Polar metabolites detected in canine MDCK kidney epithelial cells (positive-ion reverse-phase LC-MS)

Madin-Darby canine kidney (MDCK) cells are a kidney tubule epithelial line that grows primary cilia when polarized. These control cells were grown in culture, pelleted and profiled with an untargeted metabolomics platform, as the reference for cells in which the exocyst subunit Exoc5, needed to build cilia, was knocked down, mutated in its ciliary targeting sequence or overexpressed. This panel covers polar compounds such as amino acids, nucleotides and short-chain acylcarnitines.

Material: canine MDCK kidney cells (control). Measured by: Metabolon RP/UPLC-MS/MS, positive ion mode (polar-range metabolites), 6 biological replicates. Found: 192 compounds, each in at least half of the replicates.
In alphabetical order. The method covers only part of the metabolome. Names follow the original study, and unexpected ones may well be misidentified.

  1-Methyl-4-imidazoleacetic acid
  1-Methyl-5-imidazoleacetic acid
  1-Methyl-5-imidazolelactic acid
  1-Methyladenine; detected in 3 of 6
  1-Methyladenosine
  1-Methylhistidine; detected in 5 of 6
  1-Pyrroline-5-carboxylic acid
  2'-O-Methylcytidine
  2-Aminoadipic acid
  2-Hydroxyglutaric acid
  2-Oxoarginine (tentative)
  3-Amino-2-piperidone
  3-Aminoisobutyric acid
  3-Hydroxyisovalerylcarnitine
  3-Methylhistidine
  3-Phosphoglyceric acid
  3-Ureidopropionic acid
  4-Acetamidobutanoic acid
  4-Guanidinobutanoic acid
  4-Hydroxyglutamic acid
  5'-Methylthioadenosine
  5,6-Dihydrouridine
  5-(Galactosylhydroxy)lysine
  5-Aminovaleric acid; detected in 4 of 6
  5-Aminovaleric acid betaine
  5-Hydroxylysine
  5-Methylcytidine
  5-Methylcytosine; detected in 5 of 6
  5-Methylnorleucine
  6-Oxopiperidine-2-carboxylic acid; detected in 3 of 6
  7-Methylguanine
  Adenine
  Adenosine
  Alanine
  Alanylleucine; detected in 5 of 6
  AMP
  Anserine
  Arginine
  Argininosuccinic acid
  Asparagine
  Aspartic acid
  Benzoylcarnitine (tentative)
  beta-Alanine
  Betaine
  C-Glycosyltryptophan
  CAR 2:0
  CAR 3:0
  CAR 4:0
  CAR 4:0;OH
  CAR 5:0
  CAR 6:0;OH
  Carboxyethyl-GABA
  Carnitine
  Carnosine
  Choline
  Citrulline
  CMP
  Creatine
  Creatinine
  Cystathionine
  Cysteine
  Cysteine-glutathione disulfide
  Cysteinylglycine
  Cystine
  Cytidine
  Cytosine
  dAMP
  Deoxyadenosine
  Deoxycarnitine
  Deoxycytidine
  Diacetylchitobiose
  Dihydrothymine
  Dimethylglycine
  Formiminoglutamic acid; detected in 4 of 6
  Fructosyllysine
  gamma-Glutamyl-2-aminobutyric acid
  gamma-Glutamyl-epsilon-lysine
  gamma-Glutamylalanine
  gamma-Glutamylcitrulline (tentative)
  gamma-Glutamylglutamic acid
  gamma-Glutamylglutamine
  gamma-Glutamylglycine
  gamma-Glutamylhistidine
  gamma-Glutamylisoleucine (tentative)
  gamma-Glutamylleucine
  gamma-Glutamyllysine
  gamma-Glutamylmethionine
  gamma-Glutamylphenylalanine
  gamma-Glutamylserine
  gamma-Glutamylthreonine
  gamma-Glutamyltyrosine
  gamma-Glutamylvaline
  Glutamic acid
  Glutamic acid 5-methyl ester
  Glutamine
  Glycerol 3-phosphate
  Glycerophosphocholine
  Glycerophosphoethanolamine
  Glycerophosphoserine (tentative)
  Glycine
  Glycylleucine
  Glycylvaline
  GMP
  Guanine
  Homoarginine
  Homostachydrine (tentative)
  Hydroxyasparagine; detected in 5 of 6
  Hydroxyproline
  Hypotaurine
  Imidazoleacetic acid
  Imidazolelactic acid
  Imidazolepropionic acid
  IMP
  Indole-3-carboxaldehyde
  Isoleucine
  Kynurenic acid
  Kynurenine
  Lanthionine; detected in 3 of 6
  Leucine
  Leucylglutamine (tentative)
  Leucylglycine
  Lysine
  Methionine
  Methionine sulfone
  Methionine sulfoxide
  Methylphosphate
  N,N,N-Trimethyl-alanylproline betaine
  N,N-Dimethyl-5-aminovaleric acid
  N,N-Dimethyl-Pro-Pro
  N-Acetylarginine
  N-Acetylaspartic acid
  N-Acetylcysteine
  N-Acetylglucosamine or N-Acetylgalactosamine
  N-Acetylglucosaminylasparagine
  N-Acetylglutamic acid
  N-Acetylglutamine
  N-Acetylglycine
  N-Acetylhistidine
  N-Acetylisoleucine; detected in 5 of 6
  N-Acetylisoputreanine
  N-Acetylmethionine sulfoxide
  N-Acetylputrescine
  N-Methylproline
  N-Monomethylarginine
  N1-Acetylspermidine or N8-Acetylspermidine; detected in 5 of 6
  N2,N2-Dimethylguanosine
  N6,N6,N6-Trimethyllysine
  N6,N6-Dimethyllysine
  N6-Methyllysine
  Nicotinamide
  Nicotinamide riboside
  NMN
  Ornithine
  Pantothenic acid
  Phe-Ala
  Phe-Gly
  Phenylacetylglycine
  Phenylalanine
  Phosphate
  Phosphocholine
  Phosphoethanolamine
  Pipecolic acid
  Proline
  Prolylglycine
  Prolylhydroxyproline
  Pterin
  Putrescine
  Pyridoxal
  Pyridoxamine
  Riboflavin
  S-Adenosylmethionine
  S-Carboxymethylcysteine
  Saccharopine
  Sarcosine
  Serine
  Serotonin
  Spermidine
  Taurine
  Thiamine
  Thiamine monophosphate
  Thioproline
  Threonine
  Tiglylcarnitine
  Trigonelline
  Tryptamine; detected in 3 of 6
  Tryptophylglycine
  Tyrosine
  UMP
  Uracil
  Urea
  Valine
  Xanthine

Beyond the common amino acids, the list includes a long series of gamma-glutamyl amino acids, several methylated nucleosides and bases, and short-chain acylcarnitines. Kynurenine, kynurenic acid, serotonin and tryptamine from tryptophan metabolism appear.